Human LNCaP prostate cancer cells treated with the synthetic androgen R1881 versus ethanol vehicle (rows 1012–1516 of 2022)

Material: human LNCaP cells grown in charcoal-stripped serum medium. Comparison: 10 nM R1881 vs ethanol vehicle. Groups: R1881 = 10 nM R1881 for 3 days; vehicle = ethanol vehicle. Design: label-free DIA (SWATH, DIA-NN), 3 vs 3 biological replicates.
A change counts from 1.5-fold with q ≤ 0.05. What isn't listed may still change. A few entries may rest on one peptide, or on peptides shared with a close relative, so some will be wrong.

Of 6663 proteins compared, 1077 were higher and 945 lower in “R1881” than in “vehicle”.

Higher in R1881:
Symbol	Factor
SEC24C	1.9x
TMED9	1.9x
TES	1.9x
BTN2A1	1.9x
RAB43	1.9x
PMM1	1.9x
RAB6A	1.9x
YIPF5	1.9x
PUDP	1.9x
VAT1	1.9x
CCDC186	1.9x
ARPC1B	1.9x
ACADS	1.9x
RAB1B	1.9x
ERGIC1	1.9x
KCTD3	1.9x
TPD52	1.9x
ARFGEF2	1.9x
MFSD10	1.9x
SNX11	1.9x
ERGIC3	1.9x
GBA1	1.9x
CHKA	1.9x
SPRYD7	1.9x
GLIPR2	1.9x
CNPY3	1.9x
VASP	1.9x
SLC35E1	1.9x
TPP1	1.9x
MYO18A	1.9x
SLC39A7	1.9x
IGF2R	1.9x
RAB1A	1.9x
AP1S1	1.9x
NHSL3	1.9x
LIMCH1	1.9x
ENTPD6	1.9x
MANEAL	1.9x
GRIPAP1	1.9x
PGM2	1.9x
CGN	1.9x
CCNDBP1	1.9x
FHIP2A	1.9x
SEC31A	1.9x
STX16	1.9x
TCIRG1	1.9x
FKBP11	1.9x
ATP6V0A1	1.9x
PALS1	1.9x
MME	1.9x
CAPZB	1.9x
ANXA5	1.9x
CHM	1.9x
LTBR	1.9x
PPM1H	1.8x
LTBP3	1.8x
ACOX1	1.8x
YIF1A	1.8x
ARFIP2	1.8x
CEMIP2	1.8x
MEAK7	1.8x
DNM3	1.8x
ALDH6A1	1.8x
YOD1	1.8x
OGDH	1.8x
SELENOS	1.8x
MFSD5	1.8x
DPP3	1.8x
HMGCL	1.8x
TRIM36	1.8x
TMEM115	1.8x
GHDC	1.8x
BSDC1	1.8x
TMEM9B	1.8x
FXYD3	1.8x
MPZL1	1.8x
LAMC1	1.8x
HOOK2	1.8x
MOB3A	1.8x
DLGAP4	1.8x
GRN	1.8x
ATP6V0A2	1.8x
APOD	1.8x
BAIAP2	1.8x
GSR	1.8x
DOLK	1.8x
SLC25A30	1.8x
GFPT1	1.8x
AFTPH	1.8x
ALDOC	1.8x
BZW1	1.8x
PRCP	1.8x
SPCS1	1.8x
FLII	1.8x
C1GALT1	1.8x
TMEM106B	1.8x
ATP6V1B1	1.8x
SHTN1	1.8x
SLC39A1	1.8x
AGRN	1.8x
TBC1D13	1.8x
POMGNT1	1.8x
PXN	1.8x
SLAIN2	1.8x
ACSS2	1.8x
SNX15	1.8x
OSTM1	1.8x
SPCS3	1.8x
MAOA	1.8x
ALG2	1.8x
SLC25A13	1.8x
NT5C	1.8x
GOLT1B	1.8x
MVD	1.8x
ACADVL	1.8x
GSTT1	1.8x
TAPBP	1.8x
GPR108	1.8x
UBE3B	1.8x
ATG12	1.8x
TM9SF3	1.8x
SFT2D2	1.8x
CAPZA1	1.8x
WDR37	1.8x
SEC23A	1.8x
CYB5A	1.8x
LYPLA2	1.8x
NFKB2	1.8x
SCAMP4	1.8x
AP1M2	1.8x
RUSF1	1.8x
MYH9	1.8x
EML3	1.8x
TOM1	1.8x
SPCS2	1.8x
TRAM1	1.8x
GMPPB	1.8x
MAN2B1	1.8x
FAM162A	1.8x
NUDT18	1.8x
CYB561D2	1.8x
SLC25A16	1.8x
PRKAR2A	1.8x
IQGAP1	1.8x
TRPT1	1.8x
LLGL2	1.8x
Q6ZSR9	1.8x
GOLPH3	1.8x
SREBF2	1.8x
NEDD4L	1.8x
CLDN12	1.8x
GBE1	1.8x
NDST1	1.7x
RTCA	1.7x
KYAT3	1.7x
TRIM47	1.7x
MYO1D	1.7x
PATJ	1.7x
FOXO3	1.7x
MAN1B1	1.7x
EDEM3	1.7x
OGFOD3	1.7x
SYBU	1.7x
FAM3C	1.7x
TMED10	1.7x
SGSH	1.7x
ITFG1	1.7x
RNF13	1.7x
GSKIP	1.7x
NFKBIE	1.7x
MMAA	1.7x
FBXL20	1.7x
PRAF2	1.7x
RAB5B	1.7x
GOLM2	1.7x
PPM1E	1.7x
SLC30A7	1.7x
PAPSS1	1.7x
FAM8A1	1.7x
ATP9B	1.7x
STX12	1.7x
AAK1	1.7x
KLC1	1.7x
FUCA1	1.7x
MTMR12	1.7x
PFKFB4	1.7x
P4HA1	1.7x
CACNB3	1.7x
HS2ST1	1.7x
CYSTM1	1.7x
TCP11L1	1.7x
PSEN2	1.7x
FAM219B	1.7x
NECAP2	1.7x
ACOT11	1.7x
PRRC1	1.7x
USO1	1.7x
SNX16	1.7x
UGP2	1.7x
SIGIRR	1.7x
HABP4	1.7x
GSTT2/GSTT2B	1.7x
DNAJB2	1.7x
ORMDL3	1.7x
RETREG3	1.7x
TOR1AIP2	1.7x
KIAA0319L	1.7x
KLC2	1.7x
ASL	1.7x
AHCYL2	1.7x
TMEM41B	1.7x
HEBP2	1.7x
YWHAZ	1.7x
CAPNS1	1.7x
WASF2	1.7x
TMCO1	1.7x
GOLGA4	1.7x
WFS1	1.7x
FADS2	1.7x
SLC66A2	1.7x
ARL8A	1.7x
GORASP2	1.7x
BCKDK	1.7x
AGTRAP	1.7x
CMTM6	1.7x
DYNC1LI1	1.7x
ABI1	1.7x
DNAJC1	1.7x
SLC25A29	1.7x
LEPROTL1	1.7x
TMED1	1.7x
TMED2	1.7x
CYB561	1.7x
KIAA1191	1.7x
TUBB3	1.7x
TMEM205	1.7x
GALE	1.7x
ZFPL1	1.7x
ECI2	1.7x
MCEE	1.7x
IER3IP1	1.7x
PERP	1.7x
COTL1	1.7x
NUCKS1	1.7x
REEP3	1.7x
PARVA	1.7x
LAMTOR3	1.7x
SSR3	1.7x
ATP6V0D1	1.7x
CHPF	1.7x
TACC2	1.7x
ATP9A	1.7x
TMEM222	1.7x

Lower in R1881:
Gene name	Factor
SH3BP1	1.8x
TRUB1	1.8x
MPHOSPH8	1.8x
RBFOX2	1.8x
WDR12	1.8x
NDC1	1.8x
POMP	1.8x
TBL3	1.8x
GOLIM4	1.8x
MEX3A	1.8x
MAZ	1.8x
EIF5	1.8x
TRMT5	1.8x
SMC5	1.8x
RBPMS	1.8x
HNRNPA0	1.8x
BAZ1A	1.8x
ASNS	1.8x
WDR36	1.8x
SMTN	1.8x
KCTD15	1.8x
BZW2	1.8x
RCCD1	1.8x
VPS13C	1.8x
POLL	1.8x
FSAF1	1.8x
WDR3	1.8x
GLDC	1.8x
KLF16	1.8x
PEX5	1.8x
HMGB2	1.8x
ORC5	1.8x
FZD6	1.8x
ZNF668	1.8x
RB1	1.8x
NOL10	1.8x
RNF220	1.8x
LRRC8D	1.8x
PRELID3B	1.8x
MAPK4	1.8x
PLEKHF2	1.8x
MPHOSPH6	1.8x
FAN1	1.8x
TARBP1	1.7x
ARHGEF26	1.7x
MRM1	1.7x
CWF19L2	1.7x
ICMT	1.7x
LAGE3	1.7x
RRP1B	1.7x
TTC39B	1.7x
RBBP4	1.7x
UTP3	1.7x
CIZ1	1.7x
CD99	1.7x
UTP14A	1.7x
RAD21	1.7x
SELENOH	1.7x
TMEM97	1.7x
WDR89	1.7x
YEATS4	1.7x
SCML2	1.7x
NFYC	1.7x
DCK	1.7x
TRIT1	1.7x
SURF6	1.7x
DLGAP5	1.7x
JMY	1.7x
SH2D4A	1.7x
SMC1A	1.7x
DNTTIP2	1.7x
OGFOD1	1.7x
RANBP1	1.7x
LIAS	1.7x
TSEN54	1.7x
ZCCHC3	1.7x
SERPINB5	1.7x
TTC4	1.7x
ZCCHC8	1.7x
SCAI	1.7x
KLHL11	1.7x
RFXAP	1.7x
CBX6	1.7x
H1-2	1.7x
RPA2	1.7x
IRF2BP1	1.7x
GTF3C2	1.7x
PKN2	1.7x
TIMM17A	1.7x
EMG1	1.7x
BPTF	1.7x
PUS1	1.7x
GMEB2	1.7x
ABT1	1.7x
TCEA1	1.7x
HMGN2	1.7x
GPD2	1.7x
PLEKHA7	1.7x
NR2F6	1.7x
PHC2	1.7x
EXOSC5	1.7x
PES1	1.7x
UTP6	1.7x
TRIM25	1.7x
KANK2	1.7x
MTARC2	1.7x
RAI1	1.7x
CHST14	1.7x
THOC3	1.7x
NT5C3A	1.7x
SMC3	1.7x
IFT172	1.7x
GPN3	1.7x
NSRP1	1.7x
SLC7A1	1.7x
NOP53	1.7x
AAR2	1.7x
NAT10	1.7x
AAAS	1.7x
PTTG1	1.7x
AFG2A	1.7x
NUP50	1.7x
TAF4	1.7x
CDK2AP1/CDK2AP2	1.7x
CASP4	1.7x
WIZ	1.7x
WDR43	1.7x
NOL7	1.7x
RPUSD2	1.7x
HDAC2	1.7x
TERF2	1.7x
NOL12	1.7x
PDCD4	1.7x
RPL7L1	1.7x
ZMYM4	1.7x
NRM	1.7x
WDR46	1.7x
TMA16	1.7x
SKI	1.7x
DCAF13	1.7x
RSBN1L	1.7x
HAT1	1.7x
FASTKD3	1.7x
ABCE1	1.7x
ELAC2	1.7x
POLR2H	1.7x
ERAL1	1.7x
CTU2	1.7x
IMP3	1.7x
MTREX	1.7x
TUBGCP3	1.7x
CHRAC1	1.7x
CD47	1.7x
BRD4	1.7x
REXO4	1.7x
MTR	1.7x
RPIA	1.7x
HPRT1	1.7x
BRD1	1.7x
KBTBD6	1.7x
FBXO4	1.7x
GEMIN5	1.7x
TAF12	1.7x
SLC27A2	1.7x
MCRS1	1.7x
SNRPE	1.7x
GTF3C3	1.7x
PLCB4	1.7x
GTF3C1	1.7x
DCP1B	1.7x
RAI14	1.7x
URB1	1.7x
CORO1A	1.7x
WDR74	1.7x
CD81	1.7x
EPB41L2	1.7x
SLC9A2	1.7x
RCHY1	1.7x
ANP32E	1.7x
RRP1	1.7x
FAM120C	1.7x
MED23	1.7x
GNL3	1.6x
LGALS8	1.6x
LSM3	1.6x
GALNT3	1.6x
CPNE3	1.6x
BUD23	1.6x
FAAP100	1.6x
RPAP2	1.6x
TTC12	1.6x
AGTPBP1	1.6x
NFYB	1.6x
TXNL4A	1.6x
ENY2	1.6x
GSTCD	1.6x
ISY1	1.6x
SLC39A14	1.6x
VANGL1	1.6x
CMTR1	1.6x
FAM133B	1.6x
PPHLN1	1.6x
WDR75	1.6x
ACTL6A	1.6x
L3MBTL3	1.6x
SLFN5	1.6x
DFFB	1.6x
TRRAP	1.6x
ISYNA1	1.6x
EXOSC1	1.6x
SCARB1	1.6x
VRK2	1.6x
PAN2	1.6x
DDX56	1.6x
KAT7	1.6x
PPIH	1.6x
FAIM	1.6x
COQ2	1.6x
PPFIA2	1.6x
MED30	1.6x
CBR3	1.6x
PTPRF	1.6x
PSMG1	1.6x
NPM3	1.6x
TRIM27	1.6x
NOL6	1.6x
SETMAR	1.6x
RPA3	1.6x
UQCC5	1.6x
LARP1	1.6x
DDX18	1.6x
GPATCH11	1.6x
TOMM34	1.6x
TAF9B	1.6x
RIDA	1.6x
PKNOX1	1.6x
NSMCE1	1.6x
GTF2H4	1.6x
UIMC1	1.6x
CETN2	1.6x
CHAC2	1.6x
CLCN2	1.6x
EIF4EBP1	1.6x
TRNAU1AP	1.6x
UBXN7	1.6x
BANP	1.6x
SMYD3	1.6x
CARNMT1	1.6x
DIDO1	1.6x
COX14	1.6x
NFKB1	1.6x
TMBIM6	1.6x